## NMNAT1 – Nicotinamide-nucleotide adenylyltransferase, Sus scrofa

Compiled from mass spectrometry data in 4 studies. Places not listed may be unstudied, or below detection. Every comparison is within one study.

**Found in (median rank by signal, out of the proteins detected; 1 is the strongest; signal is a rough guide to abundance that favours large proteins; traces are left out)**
- liver; no. 1800 of 5600 (1 study)
- kidney; no. 1700 of 3300 (1 study)
- pancreas; no. 4100 of 6900 (1 study)
- pancreatic ductal organoids; no. 4500 of 8300 (1 study)